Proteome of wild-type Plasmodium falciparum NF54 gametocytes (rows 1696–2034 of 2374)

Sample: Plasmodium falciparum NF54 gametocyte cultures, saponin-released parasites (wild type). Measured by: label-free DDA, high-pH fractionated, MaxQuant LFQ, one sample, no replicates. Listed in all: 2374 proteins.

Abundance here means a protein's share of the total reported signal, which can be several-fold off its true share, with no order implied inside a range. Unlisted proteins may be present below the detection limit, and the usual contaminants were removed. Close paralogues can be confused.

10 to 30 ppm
A0A143ZXT6 (OTU-like cysteine protease); A0A144A3K9 (OST-HTH associated domain protein, putative); AAT1 (Putative amino acid transporter AAT1); AK2 (Adenylate kinase 2); AKLP2 (Inactive adenylate kinase); APE1 (DNA-(apurinic or apyrimidinic site) endonuclease); CBP1 (CX3CL1-binding protein 1); FEN1 (Flap endonuclease 1); FIKK-10.1 (Serine/threonine protein kinase, FIKK family); FIKK9.3 (Serine/threonine protein kinase, FIKK family); FP1 (Falcipain-1); FPPCON_ENSBTAP00000024462 (Contaminant: Similar 53% to IGHG2_HUMAN Ig gamma-2 chain C region); FPPCON_XP_001252647 (Contaminant: Similar 96% to SPA37_BOVIN Serpin A3-7); LAMMER (Protein serine/threonine kinase-1).
MAL13P1.21 (Condensin complex subunit 2); MAL13P1.216 (DNA repair protein RAD5, putative); MAL13P1.292 (Riboflavin kinase); MAL13P1.315 (Uncharacterized protein); MAL13P1.329 (SNARE associated Golgi protein, putative); MAL13P1.346 (DNA repair endonuclease XPF, putative); MAL13P1.348 (Glycosylphosphatidylinositol anchor attachment 1 protein, putative); MAL13P1.360 (Uncharacterized protein); MAL13P1.380 (Chloroquine resistance marker protein); MAL13P1.69 (Maf-like protein, putative); MAL13P1.71 (Ankyrin-repeat protein, putative); MAL13P1.82 (CDP-diacylglycerol--inositol 3-phosphatidyltransferase); MAL13P1.96 (Structural maintenance of chromosomes protein 2); MAL7P1.102 (Uncharacterized protein).
MAL7P1.104 (Exosome complex component CSL4, putative); MAL7P1.119 (Rhoptry-associated leucine zipper-like protein 1); MAL7P1.134 (Uncharacterized protein); MAL7P1.157a (RNA-binding protein, putative); MAL7P1.170 (Uncharacterized protein); MAL7P1.206 (DNA mismatch repair protein MSH2, putative); MAL7P1.207 (Uncharacterized protein); MAL7P1.75 (ATP synthase subunit epsilon, mitochondrial, putative); MAL7P1.77 (CCAAT-box DNA binding protein subunit B); MAL7P1.84 (Uncharacterized protein); MAL8P1.103 (Non-canonical E2 ubiquitin-conjugating enzyme C-terminal domain-containing protein); MAL8P1.104 (CCR4-associated factor 1); MAL8P1.111 (JmjC domain-containing protein, putative); MAL8P1.123 (AP-3 complex subunit delta, putative).
MAL8P1.25a (ATP synthase-associated protein, putative); MAL8P1.57 (Protein transport protein YIF1, putative); MAL8P1.63 (DUF155 domain-containing protein); MAL8P1.82 (Vacuolar protein sorting-associated protein 9, putative); MAL8P1.96 (CS domain protein, putative); METAP1b (Methionine aminopeptidase 1b); MSP7 (Merozoite surface protein 7); MyoA (Myosin-A); NT1 (Nucleoside transporter 1); ORC5 (Origin recognition complex subunit 5); PDEalpha (cGMP-specific 3',5'-cyclic phosphodiesterase alpha); PDEdelta (cGMP-specific 3',5'-cyclic phosphodiesterase delta); PF07_0018 (Phosphopantetheine adenylyltransferase, putative); PF07_0025 (Mediator of RNA polymerase II transcription subunit 10, putative).
PF07_0034 (Protein SCO1, putative); PF07_0056 (Uncharacterized protein); PF07_0067 (Protein SDA1, putative); PF07_0087 (Uncharacterized protein); PF07_0091 (Pre-mRNA-splicing factor CWC15, putative); PF07_0102 (Type 2A phosphatase-associated protein 42, putative); PF08_0021 (SPRY domain, putative); PF08_0068 (FAD-dependent monooxygenase, putative); PF08_0115 (DnaJ protein, putative); PF08_0120 (GTPase-activating protein, putative); PF08_0123 (tRNA pseudouridine synthase, putative); PF10_0046 (E3 ubiquitin-protein ligase, putative); PF10_0076 (Uncharacterized protein); PF10_0079 (Zinc finger protein, putative).
PF10_0089 (Ribonuclease, putative); PF10_0091 (Zinc finger protein, putative); PF10_0099 (DNA2/NAM7 helicase, putative); PF10_0112 (Uncharacterized protein); PF10_0119 (Rhoptry associated adhesin); PF10_0133 (Uncharacterized protein); PF10_0136 (Translation initiation factor eIF-2B subunit delta, putative); PF10_0140 (SPRY domain-containing protein, putative); PF10_0183 (Eukaryotic translation initiation factor subunit eIF2A, putative); PF10_0189 (PH domain-containing protein); PF10_0200 (RNA cytidine acetyltransferase); PF10_0209 (ATP-dependent RNA helicase ROK1, putative); PF10_0237 (Uncharacterized protein); PF10_0271 (Centrin-3).
PF10_0280 (Uncharacterized protein); PF10_0285 (WD repeat-containing protein, putative); PF10_0310 (GYF domain-containing protein); PF10_0317 (Derlin); PF10_0327 (Pre-mRNA-splicing factor CEF1, putative); PF10_0335 (Uncharacterized protein); PF11_0067 (Translocon component PTEX88); PF11_0088 (Prefoldin, putative); PF11_0093 (IWS1-like protein, putative); PF11_0125 (Ubiquitinyl hydrolase 1); PF11_0130 (Nucleic acid binding protein, putative); PF11_0148 (Dynein light chain Tctex-type, putative); PF11_0156 (Non-specific serine/threonine protein kinase); PF11_0170 (Peptidyl-prolyl cis-trans isomerase).
PF11_0202 (AP-4 complex subunit mu, putative); PF11_0205 (Alternative splicing factor ASF-1, putative); PF11_0219 (Uncharacterized protein); PF11_0241 (SANT domain-containing protein); PF11_0254 (Uncharacterized protein); PF11_0255 (U6 snRNA-associated Sm-like protein LSm1); PF11_0271 (Autophagy-related protein 7, putative); PF11_0318 (Armadillo repeat protein PF16, putative); PF11_0329 (Ubiquitin-like protein, putative); PF11_0353 (Ribosomal RNA-processing protein 12-like conserved domain-containing protein); PF11_0403 (VPS9 domain-containing protein, putative); PF11_0424 (PH domain-containing protein); PF11_0452 (Oocyst capsule protein Cap93, putative); PF11_0469 (DNA-directed RNA polymerase III subunit RPC3).
PF11_0482 (Uncharacterized protein); PF11_0508 (Uncharacterized protein); PF13_0016 (Methyltransferase, putative); PF13_0055 (Zinc finger protein, putative); PF13_0089 (Kinase); PF13_0131 (N-alpha-acetyltransferase 40); PF13_0134 (Uncharacterized protein); PF13_0138 (PRELI domain-containing protein, putative); PF13_0142 (U6 snRNA-associated Sm-like protein LSm6, putative); PF13_0151 (PUB domain-containing protein, putative); PF13_0154 (Uncharacterized protein); PF13_0157 (Ribose-phosphate pyrophosphokinase, putative); PF13_0192 (MSP7-like protein); PF13_0199 (Conserved oligomeric Golgi complex subunit 3, putative).
PF13_0241a (Uncharacterized protein); PF13_0276 (Membrane associated histidine-rich protein 2); PF13_0278 (Ran-binding protein, putative); PF13_0281 (Reactive oxygen species modulator 1, putative); PF13_0313 (Zinc finger protein, putative); PF13_0340 (Exosome complex component RRP45, putative); PF14_0023 (tRNA pseudouridine(55) synthase); PF14_0024 (Cytochrome c oxidase subunit ApiCOX19, putative); PF14_0026 (Zinc finger protein, putative); PF14_0039 (Uncharacterized protein); PF14_0084 (ubiquitinyl hydrolase 1); PF14_0085 (Uncharacterized protein); PF14_0101 (WD repeat-containing protein, putative); PF14_0126 (AAA family ATPase, putative).
PF14_0129 (Myb-like domain-containing protein); PF14_0152 (Btz domain-containing protein); PF14_0165 (Uncharacterized protein); PF14_0194 (Splicing factor 3B subunit 4, putative); PF14_0206 (Uncharacterized protein); PF14_0213a (DnaJ protein, putative); PF14_0214 (Nrap protein domain-containing protein); PF14_0216 (Uncharacterized protein); PF14_0238 (Uncharacterized protein); PF14_0239 (DUF383 domain-containing protein); PF14_0243a (Dynein intermediate chain, putative); PF14_0258 (Uncharacterized protein); PF14_0274 (Diphthamide biosynthesis protein 2, putative); PF14_0286 (Glutamate dehydrogenase).
PF14_0310 (HP12 protein homolog, putative); PF14_0321 (CCR4-associated factor 16, putative); PF14_0327 (Methionine aminopeptidase 2); PF14_0331 (Cytochrome c oxidase assembly protein COX15, putative); PF14_0332 (Ribonuclease H2 subunit B, putative); PF14_0348 (ATP-dependent Clp protease proteolytic subunit); PF14_0349 (Bis(5-adenosyl)-triphosphatase); PF14_0403 (Geranylgeranyl transferase type-2 subunit alpha); PF14_0417 (Heat shock protein 90, putative); PF14_0419 (MSP domain-containing protein); PF14_0429 (ATP-dependent RNA helicase MAK5, putative); PF14_0444 (Uncharacterized protein PF3D7_1446700); PF14_0453 (Phospholipid/glycerol acyltransferase domain-containing protein); PF14_0468 (CLASP domain-containing protein, putative).
PF14_0478 (NADPH--cytochrome P450 reductase, putative); PF14_0490 (Pre-mRNA-splicing factor CWF18, putative); PF14_0503 (Uncharacterized protein); PF14_0505 (Dynactin subunit 4, putative); PF14_0531 (Asparagine-rich protein); PF14_0559 (Zinc finger protein, putative); PF14_0574 (FYVE and coiled-coil domain-containing protein); PF14_0637 (Rhoptry protein); PF14_0659 (SNARE protein); PF14_0665 (Mediator of RNA polymerase II transcription subunit 6); PF14_0714 (Vacuole membrane protein 1, putative); PF14_0815 (Uncharacterized protein); PF3D7_0314100.1 (Vesicle transport v-SNARE protein, putative); PF3D7_0703900 (Uncharacterized protein).
PF3D7_0704300 (Uncharacterized protein); PF3D7_0715300 (Calcium/calmodulin-dependent protein kinase, putative); PF3D7_0716400 (Transcription initiation factor IIA subunit 1, putative); PF3D7_1202300 (Dynein heavy chain, putative); PF3D7_1202600 (Ribosome quality control complex subunit 2); PF3D7_1225600 (Uncharacterized protein PF3D7_1225600); PF3D7_1230000 (TBC domain-containing protein, putative); PF3D7_1233400 (Uncharacterized protein); PF3D7_1243500 (Vacuolar-sorting protein SNF7, putative); PF3D7_1248300 (BAP29/BAP31 transmembrane domain-containing protein); PF3D7_1252500 (Uncharacterized protein); PF3D7_1323900 (Protein BCP1, putative); PF3D7_1334100 (Origin recognition complex subunit 1); PF3D7_1334700 (MSP7-like protein).
PF3D7_1338500 (Uncharacterized protein); PF3D7_1340500 (DIX domain-containing protein); PF3D7_1344700 (Uncharacterized protein); PF3D7_1346600 (DUF6827 domain-containing protein); PF3D7_1348000 (Uncharacterized protein); PF3D7_1348400 (Uncharacterized protein); PF3D7_1351200 (Glyco_hydro_35 domain-containing protein); PF3D7_1362000 (Cytochrome c oxidase subunit ApiCOX24, putative); PF3D7_1364000 (HEPN_Swt1 domain-containing protein); PF3D7_1402700 (U2 snRNP-associated SURP motif-containing protein, putative); PF3D7_1446900 (Glutaminyl-peptide cyclotransferase, putative); PF92 (Merozoite surface protein P92); PfACS5 (Acyl-CoA synthetase); PFA_0280w (Asparagine-rich antigen Pfa35-2).
PFA_0495c (Selenocysteine-specific elongation factor, putative); PFA_0545c (P-loop containing nucleoside triphosphate hydrolase, putative); PFA_0575c (Mitochondrial distribution and morphology protein 35); PFB0100c (Knob-associated histidine-rich protein); PFB0190c (Sel1 repeat-containing protein, putative); PFB0250w (Uncharacterized protein); PFB0415c (Exosome complex component MTR3, putative); PFB0490c (Uncharacterized protein); PFB0510w (GAF domain-related protein, putative); PFB0630c (RTR1 domain-containing protein, putative); PFB0850c (SUZ domain-containing protein, putative); PFB0875c (Pre-mRNA-processing protein 45, putative); PFC0155c (DNA-directed RNA polymerases I, II, and III subunit RPABC2, putative); PFC0175w (IBR domain protein, putative).
PFC0245c (Protein DOP1 homolog PFC0245c); PFC0260w (P-loop containing nucleoside triphosphate hydrolase, putative); PFC0385c (Aurora kinase); PFC0410w (YTH domain-containing protein, putative); PFC0490w (Dolichyl-diphosphooligosaccharide--protein glycosyltransferase subunit 1); PFC0510w (E3 ubiquitin-protein ligase); PFC0535w (60S ribosomal protein L26, putative); PFC0595c (Serine/threonine-protein phosphatase); PFC0860w (Kinesin-8, putative); PFC1040w (Uncharacterized protein); PFC1055w (BSD domain-containing protein); Pfcrk-1 (Cdc2-related protein kinase 1); Pfcrk-4 (Cdc2-related protein kinase 4); Pfcyc-4 (Cyclin).
PFD0275w (TMEM33 domain-containing protein, putative); PFD0515w (Exosome complex component RRP4); PFD0540c (Uncharacterized protein); PFD0605c (Uncharacterized protein); PFD0745c (Coatomer subunit zeta); PFD0800c (Repressor of RNA polymerase III transcription MAF1); PFD0875c (Protein SOC1, putative); PFD0940w (Oocyst capsule protein); PFD1037w (Transmembrane emp24 domain-containing protein, putative); PFE0100w (RING finger protein PFE0100w); PFE0520c (Topoisomerase I); PFE0580w (EKC/KEOPS complex subunit CGI121); PFE0820c (Phosducin-like protein 1, putative); PFE0875c (UTP--glucose-1-phosphate uridylyltransferase, putative).
PFE0880c (F-actin-capping protein subunit beta); PFE1030c (Phosphomethylpyrimidine kinase, putative); PFE1055c (Uncharacterized protein); PFE1210c (Uncharacterized protein); PFE1235c (Ubiquitin fusion degradation protein 1, putative); PFE1305c (ADP-ribosylation factor GTPase-activating protein, putative); PFE1470w (Cell cycle regulator protein, putative); PFE1530c (XAP-5 DNA binding protein, putative); PfEST (Exported serine/threonine protein kinase); PFF0155w (Mitochondrial chaperone BCS1, putative); PFF0275c (Nucleoside diphosphate kinase, putative); PFF0285c (Probable DNA repair protein RAD50); PFF0300w (Negative elongation factor E); PFF0335c (VFT protein).
PFF0365c (G-protein associated signal transduction protein, putative); PFF0375c (Spindle assembly abnormal protein 6, putative); PFF0440w (Uncharacterized protein); PFF0455w (Citrate synthase-like protein, putative); PFF0595c (Leucine-rich repeat protein); PFF0665c (Syntaxin-binding protein, putative); PFF0785w (Kinetochore protein NDC80); PFF0970w (Splicing factor 3A subunit 2, putative); PFF1000w (Cleavage stimulation factor 50 kDa subunit); PFF1030w (mRNA-binding protein PUF3); PFF1285w (Uncharacterized protein); PFF1425w (Polyadenylate-binding protein 3, putative); PFF1445c (Cullin-like protein, putative); PfHU (Bacterial histone-like protein).
PFI0205w (PH domain-containing protein, putative); PFI0300w (Vacuolar protein sorting-associated protein 46, putative); PFI0470w (FHA domain protein, putative); PFI0505c (Selenide water dikinase, putative); PFI0525w (Cytosolic Fe-S cluster assembly factor NBP35, putative); PFI0575c (Uncharacterized protein); PFI0685w (Pseudouridylate synthase, putative); PFI0865w (GPN-loop GTPase 2); PFI0870w (Uncharacterized protein); PFI1040c (Uncharacterized protein); PFI1140w (Nitric oxide synthase, putative); PFI1280c (Protein kinase, putative); PFI1385c (Uncharacterized protein); PFI1510w (Nucleolar protein Nop52, putative).
PFI1680w (UBX domain-containing protein, putative); PFI1835c (NifU-like protein, putative); PFL0255c (O-phosphoseryl-tRNA(Sec) selenium transferase); PFL0335c (Eukaryotic translation initiation factor 5, putative); PFL0505c (Syntaxin, Qa-SNARE family); PFL0555c (Uncharacterized protein); PFL0785c (Signal recognition particle subunit SRP19); PFL0815w (DNA-binding chaperone, putative); PFL1005c (Heterochromatin protein 1); PFL1155w (GTP cyclohydrolase 1); PFL1470c (WD repeat-containing protein, putative); PFL1555w (Cytochrome b5, putative); PFL1655c (DNA polymerase II subunit 2); PFL1740w (Vesicle transport v-SNARE protein VTI1, putative).
PFL1750c (Vacuolar import/degradation Vid27 C-terminal domain-containing protein); PFL1770c (p25-alpha family protein, putative); PFL1815c (Uncharacterized protein); PFL1830w (Ubiquitin-like modifier HUB1, putative); PFL2020c (Sulfhydryl oxidase); PFL2125c (General transcription factor IIH subunit 4); PFL2160c (5-formyltetrahydrofolate cyclo-ligase, putative); PFL2290w (Cathepsin J); PFL2320w (Uncharacterized protein); PFL2365w (Protein phosphatase PPM4, putative); PFL2375c (Protein CutA, putative); PFL2430c (Translation initiation factor eIF-2B subunit beta, putative); PfoTPT (Triose phosphate transporter); PFS38 (Merozoite surface protein P38).
PfSec22 (Protein transport protein SEC22); PfTSTK0 (Serine/threonine protein kinase, FIKK family); PIP5K (Phosphatidylinositol 4-phosphate 5-kinase); PMX (Plasmepsin X); prx (1-cys peroxiredoxin); REX2 (Ring-exported protein 2); RH2a/RH2b (Reticulocyte-binding protein homolog 2a); ROM1 (RHOMBOID-like protein); ROM4 (RHOMBOID-like protein); RON4 (Rhoptry neck protein 4); SEC11 (Signal peptidase complex catalytic subunit SEC11); Sir2B (NAD-dependent protein deacetylase Sir2B); Ssl-like (General transcription factor IIH subunit); TEX1 (Trophozoite exported protein 1).
TRX2 (Thioredoxin 2); VAR (Erythrocyte membrane protein 1, PfEMP1); YVH1 (Dual specificity protein phosphatase YVH1).